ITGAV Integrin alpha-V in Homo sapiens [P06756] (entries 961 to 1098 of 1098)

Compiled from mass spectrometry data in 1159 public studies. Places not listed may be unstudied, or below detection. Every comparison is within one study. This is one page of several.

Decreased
- HCMV infection (48 h) vs mock, in wild-type cells — human HFF-1 foreskin fibroblasts — 1.5× (n=4)
- HCMV infection (72 h) vs mock, in wild-type cells — human HFF-1 foreskin fibroblasts — 1.8× (n=4)
- HCMV infection (72 h) vs mock, in ZAP knockout cells — human HFF-1 foreskin fibroblasts — 1.8× (n=4)
- PRDX6 siRNA vs non-targeting siRNA, in senescent cells — ionizing radiation-induced senescent human hTERT RPE-1 cells — 1.9× (n=8)
- poliovirus (4 h) vs mock — polysomes isolated from human Huh7 cells — 3.4× (n=3)
- day 6 vs day 0 of neuronal differentiation — H9 human embryonic stem cells differentiating into induced neurons by NGN2 induction — 1.5× (n=2)
- day 8 vs day 0 of neuronal differentiation — H9 human embryonic stem cells differentiating into induced neurons by NGN2 induction — 2× (n=2)
- day 10 vs day 0 of neuronal differentiation — H9 human embryonic stem cells differentiating into induced neurons by NGN2 induction — 2.1× (n=2)
- day 12 vs day 0 of neuronal differentiation — H9 human embryonic stem cells differentiating into induced neurons by NGN2 induction — 2.9× (n=2)
- day 7 of neuronal induction vs undifferentiated iPSCs — human iPSC-derived cells carrying doxycycline-inducible NGN2, cultured feeder-free — 2.3× (n=3)
- day 14 of neuronal induction vs undifferentiated iPSCs — human iPSC-derived cells carrying doxycycline-inducible NGN2, cultured feeder-free — 1.8× (n=3)
- iPSC 201B7 vs parental dermal fibroblasts — human induced pluripotent stem cells 201B7 vs human dermal fibroblasts HDF1388 in culture — 8.6× (n=3)
- aneurysm tissue without thrombus vs control aorta — infrarenal abdominal aorta tissue from human adults — 1.9× (n=5)
- day 7 of neuronal differentiation vs undifferentiated iPSCs — human KOLF2.1J iPSCs differentiated into neurons in culture — 2.1× (n=5)
- day 10 of neuronal differentiation vs undifferentiated iPSCs — human KOLF2.1J iPSCs differentiated into neurons in culture — 2.6× (n=5)
- day 14 of neuronal differentiation vs undifferentiated iPSCs — human KOLF2.1J iPSCs differentiated into neurons in culture — 4.7× (n=5)
- day 21 of neuronal differentiation vs undifferentiated iPSCs — human KOLF2.1J iPSCs differentiated into neurons in culture — 4× (n=5)
- day 28 of neuronal differentiation vs undifferentiated iPSCs — human KOLF2.1J iPSCs differentiated into neurons in culture — 2.8× (n=5)
- day 5 vs day 0 of doxycycline-induced NGN3 differentiation — human NGN3-inducible iPSC-derived neurons (NGN3m line) differentiated in culture — 2.1× (n=3)
- erdafitinib-resistant vs parental — human JMSU1 bladder cancer cells — 1.6× (n=3)
- pitavastatin plus GGPP vs pitavastatin alone, in BRAF-inhibitor resistant cells — human K029A melanoma cells — 1.4× (n=3)
- hepatocellular carcinoma vs intrahepatic cholangiocarcinoma on normal liver — fresh-frozen tumour tissue from patients with liver or bile duct cancers — 2.9× (n=6)
- CL1-5 cell line vs CL1-0 cell line — membrane proteins from human lung adenocarcinoma cell lines — 3.1× (n=3)
- large cell neuroendocrine carcinoma vs adenocarcinoma — early-stage non-small cell lung cancer tumours — 1.4× (n=10)
- MDA-MB-231 triple-negative breast cancer cells vs non-tumorigenic MCF-10A cells — human MDA-MB-231 breast cancer cells vs human MCF-10A breast epithelial cells — 2.7× (n=9)
- interferon gamma (M1 polarisation) vs M-CSF-only control — surface proteins of human monocyte-derived macrophages differentiated in culture from CD14+ blood monocytes — 4× (n=2)
- PC3 prostate cancer cells vs benign RWPE-1 cells, both in MEM — human PC3 prostate cancer cells vs human RWPE-1 benign prostate epithelial cells — 1.8× (n=3)
- 12 h after enzymatic dissociation vs undissociated monolayer — human induced pluripotent stem cell-derived retinal pigment epithelium monolayers — 1.6× (n=3)
- 48 h after enzymatic dissociation vs undissociated monolayer — human induced pluripotent stem cell-derived retinal pigment epithelium monolayers — 1.5× (n=3)
- palbociclib alone (enlarged) vs palbociclib plus Torin1 for 6 days — human RPE1 cells arrested in G1 with palbociclib — 1.8× (n=3)
- enlarged cells vs contact-inhibited cells, both in palbociclib for 6 days — human RPE1 cells arrested in G1 with palbociclib — 1.7× (n=3)
- KSFM vs MEM culture medium in RWPE-1 cells — human RWPE-1 benign prostate epithelial cells — 1.9× (n=3)
- 10-fold excess cysteine vs complete medium (24 h) — human SKBR3 cells — 1.9× (n=3)
- periprosthetic joint infection vs non-infectious arthroplasty failure — sonicate fluid from arthroplasty components removed at revision surgery from people — 5.8× (n=24)
- MZ1-resistant vs parental — human SUM159 breast cancer cells — 1.9× (n=4)
- temozolomide for 6 days vs untreated — human U251 glioblastoma cells under continuous temozolomide treatment — 1.9× (n=5)
- 32 °C vs 37 °C in non-silencing control cells — human U-2 OS osteosarcoma cells — 1.6× (n=4)
- 32 °C vs 37 °C in CPSF6 knockdown cells — human U-2 OS osteosarcoma cells — 1.8× (n=4)
- reconditioning with whole blood vs decellularized — tissue-engineered human veins — 1.4× (n=15)

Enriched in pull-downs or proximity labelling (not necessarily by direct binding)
- CAR-BirA BioID vs control construct — streptavidin pull-downs from human 16HBE bronchial epithelial cells — quantified only in CAR-BirA (n=4)
- HA-ATL3 pull-down vs HA tag alone, mock-infected — anti-HA pull-downs from human A549 cells constitutively expressing HA-tagged proteins — 10× (n=4)
- HA-calnexin pull-down vs HA tag alone, mock-infected — anti-HA pull-downs from human A549 cells constitutively expressing HA-tagged proteins — 12000× (n=4)
- HA-ATL3 pull-down vs HA tag alone, dengue virus 2 infected — anti-HA pull-downs from human A549 cells constitutively expressing HA-tagged proteins — 8.5× (n=4)
- HA-SARS-CoV-2 ORF3 pull-down vs control pull-down — anti-HA pull-downs from human A549 cells expressing HA-tagged viral proteins — 2.5× (n=4)
- calnexin-HA pull-down vs untagged-cell pull-down, mock-infected — anti-HA pull-downs of ER-enriched post-mitochondrial fractions from human A549 cells — 3.3× (n=6)
- extracellular vesicles vs conditioned medium — extracellular vesicles from primary human adipose-derived stem/stromal cells cultured in serum-free medium vs conditioned medium of primary human adipose-derived stem/stromal cells cultured in serum-free medium — quantified only in ASC vesicles (n=3)
- TMEM192-HA Lyso-IP of wild type cells vs cells without HA tag — anti-HA Lyso-IP from human ARPE19 cells — 2.4× (n=4)
- biotin-labelled surface pull-down vs no-biotin control — surface-biotinylated proteins from immortalized human astrocyte cell line — quantified only in Astro biotin (n=3)
- anti-PD-L1 proximity biotinylation pull-down vs IgG1 isotype control — streptavidin pull-downs of surface proximity-biotinylated proteins from human BLM melanoma cells — 3.9× (n=3)
- 3xFLAG-AMBRA1 pull-down vs 3xFLAG alone, both with pevonedistat — anti-FLAG pull-downs from human BT-12 atypical teratoid rhabdoid tumor cells — quantified only in BT12 AMBRA1 inhibitor (n=5)
- 2E7 antibody pull-down vs control IgG pull-down, both with in situ crosslinking — antibody pull-downs from live cultured human cells — quantified only in 2E7 crosslinked (n=2)
- x-alk-TA probe with UV vs without UV — neutravidin pull-downs of clicked probe-labeled proteins from human epithelial cancer cells — quantified only in x-alk-TA UV (n=4)
- V5-MOSPD2 pull-down vs untagged control pull-down — anti-V5 nanobody pull-downs from Toxoplasma gondii ME49-infected human foreskin fibroblasts — quantified only in V5-MOSPD2 bait (n=2)
- EPHB6-BirA*-FLAG pull-down vs YFP-BirA*-FLAG control — streptavidin pull-downs from human Flp-In T-REx HEK293 cells expressing BirA* fusion proteins, treated with tetracycline and biotin — 5.8× (n=3)
- biotinylated glycoproteins vs non-biotinylated background, parental cells — cell surface of human 293T cells — 260× (n=4)
- biotinylated glycoproteins vs non-biotinylated background, TECPR2 mutant cells — cell surface of human 293T cells — 200× (n=4)
- EPHA2-BirA*-FLAG BioID vs YFP-BirA*-FLAG control — streptavidin pull-downs from human HEK293 T-REx cells expressing BirA*-FLAG fusions, induced with tetracycline and treated with biotin — 6.5× (n=3)
- TLR7 probe vs IgG control — streptavidin pull-downs of cell-surface proximity-labelled human MEL562 melanoma cells — 42× (n=3)
- TYK2-TurboID vs TurboID-GFP-NES, no IFN-α2 — streptavidin pull-downs of biotinylated proteins from human MRC-5/hTERT lung fibroblasts expressing TurboID fusions — quantified only in TYK2 0 min (n=3)
- TYK2-TurboID vs TurboID-GFP-NES, both with IFN-α2 for 20 min — streptavidin pull-downs of biotinylated proteins from human MRC-5/hTERT lung fibroblasts expressing TurboID fusions — quantified only in TYK2 20 min (n=3)
- TYK2-TurboID vs TurboID-GFP-NES, both with IFN-α2 for 120 min — streptavidin pull-downs of biotinylated proteins from human MRC-5/hTERT lung fibroblasts expressing TurboID fusions — quantified only in TYK2 120 min (n=3)
- biotin-labelled surface pull-down vs no-biotin control — surface-biotinylated proteins from human NCH82 glioblastoma cells — quantified only in NCH82 biotin (n=3)
- Ac4GalNAz-labelled pull-down vs vehicle (DMSO) pull-down — streptavidin pull-downs of newly synthesized extracellular matrix proteins from human NCI-H358 lung carcinoma cells grown in decellularized rat lung scaffolds — 9.8× (n=3)
- endocytosed biotinylated capture vs control capture, hypoxia — streptavidin pull-downs from patient-derived glioblastoma culture U3047MG — 13× (n=3)
- surface-biotinylated capture vs control capture, hypoxia — streptavidin pull-downs from patient-derived glioblastoma culture U3017MG — 9.7× (n=3)
- endocytosed biotinylated capture vs control capture, hypoxia — streptavidin pull-downs from patient-derived glioblastoma culture U3017MG — 6.8× (n=3)
- basolateral biotinylated pull-down vs non-biotinylated background — NeutrAvidin pull-downs from polarized human T84 cell monolayers on transwell inserts — 6.5× (n=4)
- biotin-labelled surface pull-down vs no-biotin control — surface-biotinylated proteins from human U-87 MG glioblastoma cells — quantified only in U87 biotin (n=3)
- surface-biotinylated capture vs control capture, normoxia — streptavidin pull-downs from human U87MG glioma cells — quantified only in Surface normoxia (n=3)
- surface-biotinylated capture vs control capture, hypoxia — streptavidin pull-downs from human U87MG glioma cells — 78× (n=3)
- endocytosed biotinylated capture vs control capture, normoxia — streptavidin pull-downs from human U87MG glioma cells — quantified only in Endocytosed normoxia (n=3)
- endocytosed biotinylated capture vs control capture, hypoxia — streptavidin pull-downs from human U87MG glioma cells — 230× (n=3)

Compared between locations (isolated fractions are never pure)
- embryonal carcinoma cells vs foreskin fibroblasts — Homo sapiens — 45× lower (n=3)
- adipocyte-fraction EVs vs stromal vascular fraction EVs — Homo sapiens extracellular vesicles — 1.5× higher (n=11)
- anion exchange early peak vs protein extract — guanidine-HCl extracts of thoracic aortic aneurysm tissue from patients — 2.9× higher (n=3)
- anion exchange late peak vs early peak — guanidine-HCl extracts of thoracic aortic aneurysm tissue from patients — 1.9× lower (n=3)
- blood outgrowth endothelial cells vs umbilical vein endothelial cells, both untreated — Homo sapiens — 2.5× higher (n=3)
- density fraction 4 (endo-lysosomal-enriched EVs) vs fraction 1 (plasma membrane-enriched EVs) — extracellular vesicles isolated by density gradient from postmortem brain tissue of individuals with Alzheimer's disease — 1.6× lower (n=8)
- density fraction 8 vs fraction 1 — extracellular vesicles isolated by density gradient from postmortem brain tissue of individuals with Alzheimer's disease — 1.8× lower (n=5)
- CAF secretome vs colorectal cancer cell secretome — Homo sapiens culture medium — 1.6× higher (n=9)
- cancer-associated fibroblasts vs cancer cell lines — Homo sapiens — 2.6× higher (n=3)
- P1 subpopulation vs unfractionated bulk sEVs — Homo sapiens cardiac progenitor cells extracellular vesicles — 2.2× higher (n=4)
- P2 subpopulation vs unfractionated bulk sEVs — Homo sapiens cardiac progenitor cells extracellular vesicles — 1.7× higher (n=4)
- P3 vs P2 subpopulation — small extracellular vesicles from human cardiac progenitor cell cultures, SEC-separated — 2.2× lower (n=4)
- membrane/organelle fraction vs cytosol, resting cells — Homo sapiens CD4+ T cells — 2.3× higher (n=3)
- isolated cerebral vessels vs bulk cortical tissue — cortical brain tissue of healthy adult humans — 1.9× higher (n=4)
- exomeres vs extracellular vesicle pellet, 2D culture — conditioned medium of human DiFi colorectal cancer cells — quantified only in EV pellet 2D (n=3)
- supermeres vs extracellular vesicle pellet, 2D culture — conditioned medium of human DiFi colorectal cancer cells — quantified only in EV pellet 2D (n=3)
- exomeres vs extracellular vesicle pellet, 3D culture — conditioned medium of human DiFi colorectal cancer cells — quantified only in EV pellet 3D (n=3)
- supermeres vs extracellular vesicle pellet, 3D culture — conditioned medium of human DiFi colorectal cancer cells — quantified only in EV pellet 3D (n=3)
- non-vesicular fraction vs small EVs — conditioned medium of human DiFi colorectal cancer cells grown in a 3D hollow-fiber bioreactor — quantified only in Small EVs (n=4)
- embryonic stem cells vs foreskin fibroblasts — Homo sapiens — 12× lower (n=3)
- epithelium overlying fibroblastic foci vs IPF alveoli — laser-capture microdissected formalin-fixed lung tissue from humans — 9.7× higher (n=11)
- fibroblastic focus vs adjacent alveoli — Homo sapiens — 3.5× higher (n=6)
- fibroblastic foci vs IPF alveoli — laser-capture microdissected formalin-fixed lung tissue from humans — 22× higher (n=12)
- fibroblasts vs iPSCs — Homo sapiens — 3.3× higher (n=3)
- foreskin fibroblasts vs H9 embryonic stem cells — Homo sapiens — 1.8× higher (n=3)
- foreskin fibroblasts vs HS980 embryonic stem cells — Homo sapiens — 1.8× higher (n=3)
- nuclear vs cytoplasmic fraction, mock-infected — Homo sapiens foreskin fibroblasts — 3.6× lower (n=3)
- plasma membrane vs crude membrane in HBMEC/ciB cells — Homo sapiens HBMEC/ciB cells — 1.7× higher (n=3)
- plasma membrane vs crude membrane in hCMEC/D3 cells — Homo sapiens hCMEC/D3 cells — 1.7× higher (n=3)
- immortalized HCMEC/D3 cells vs primary HBMVEC — Homo sapiens — 2.5× lower (n=3)
- microsomes vs cell lysate — human HEK293T cells expressing cleavable epitope-tagged REEP5 — 1.9× higher (n=3)
- hepatic stellate cells vs hepatocytes — Homo sapiens — 54× higher (n=3)
- HepG2 cells vs PH5CH hepatocytes — Homo sapiens — 2.3× lower (n=3)
- HT-29 cells vs iPSCs — Homo sapiens — 1.4× higher (n=3)
- Huh-7 Lunet hepatoma cells vs HEK293 cells — Homo sapiens — quantified only in Huh-7 Lunet (n=4)
- HUVECs vs iPSCs — Homo sapiens — 6.1× higher (n=3)
- hiPS cells vs HEK293 cells, both carrying inducible KRAB-dCas9 — Homo sapiens — 4.5× higher (n=3)
- 30,000 g pellet vs 10,000 g pellet — extracellular vesicles from conditioned medium of human Jurkat cells — 1.9× higher (n=3)
- 100,000 g pellet vs 10,000 g pellet — extracellular vesicles from conditioned medium of human Jurkat cells — 3.2× higher (n=3)
- KURAMOCHI vs OVSAHO cells — Homo sapiens — 3.2× higher (n=6)
- KURAMOCHI vs NIHOVCAR3 cells — Homo sapiens — 1.8× higher (n=6)
- KURAMOCHI vs CAOV3 cells — Homo sapiens — 2.7× higher (n=6)
- CD44-negative GLAST-negative oligodendrocyte-like cells vs CD44-positive GLAST-positive astrocyte-like cells — sorted cells of the IDH1-mutant astrocytoma-derived line LGG275 after growth factor withdrawal — 2× lower (n=3)
- liver sinusoidal endothelial cells vs hepatocytes — Homo sapiens — 11× higher (n=3)
- MDA-MB-231 exosomes vs MCF7 exosomes — Homo sapiens extracellular vesicles — 2.3× lower (n=4)
- MDA-MB-453 exosomes vs MCF7 exosomes — Homo sapiens extracellular vesicles — 3.4× lower (n=4)
- extracellular vesicle fraction vs soluble factor fraction — serum-free conditioned medium of human MRC5 lung fibroblasts — 16× higher (n=5)
- nucleus vs cytosol — human neural stem cells — 2.2× higher (n=4)
- stroma vs tumor epithelium — Homo sapiens — 1.6× higher (n=15)
- RKO cells vs iPSCs — Homo sapiens — 2× lower (n=3)
- RS4;11 B-ALL cells vs EBV B lymphoblastoid cells — Homo sapiens cell surface — 6.6× lower (n=3)
- SCC-25 cells vs HSC-6 cells — Homo sapiens — 2.4× higher (n=3)
- skull vs pelvis — Homo sapiens — 1.5× higher (n=15)
- small extracellular vesicles vs cell lysate — human SW480 colorectal cancer cells — 180× higher (n=3)
- large extracellular vesicles vs cell lysate — human SW480 colorectal cancer cells — 140× higher (n=3)
- small membrane-bound remnants vs cell lysate — human SW480 colorectal cancer cells — 38× higher (n=3)
- small extracellular vesicles vs cell lysate — human SW620 colorectal cancer cells — quantified only in SW620 sEV (n=3)
- large extracellular vesicles vs cell lysate — human SW620 colorectal cancer cells — quantified only in SW620 lEV (n=3)
- small membrane-bound remnants vs cell lysate — human SW620 colorectal cancer cells — quantified only in SW620 sMB-R (n=3)
- extracellular vesicles vs whole cell lysate — Homo sapiens trophectoderm stem cells — 18× higher (n=6)
- visceral vs subcutaneous adipose tissue — Homo sapiens — 2.1× lower (n=32)

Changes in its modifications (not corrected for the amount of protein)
- S1046 phosphorylation (P06756): 4 days vs 0 min of differentiation — human pluripotent stem cells differentiating into cerebral organoids — 1.8× higher (n=4)
- S1046 phosphorylation (P06756): 8 days vs 0 min of differentiation — human pluripotent stem cells differentiating into cerebral organoids — 1.5× higher (n=4)
- S1046 phosphorylation (P06756): 10 µM L41 (72 h) vs untreated — human U251 glioblastoma cells — 2× lower (n=4)
- T1048 phosphorylation (P06756): DYRK1A(WT)-SFB overexpression vs parental — human RPE-1 retinal pigment epithelial cells — 1.8× higher (n=4)
- T1048 phosphorylation (P06756): kinase-dead DYRK1A(K188R)-SFB vs wild-type DYRK1A-SFB overexpression — human RPE-1 retinal pigment epithelial cells — 1.9× lower (n=4)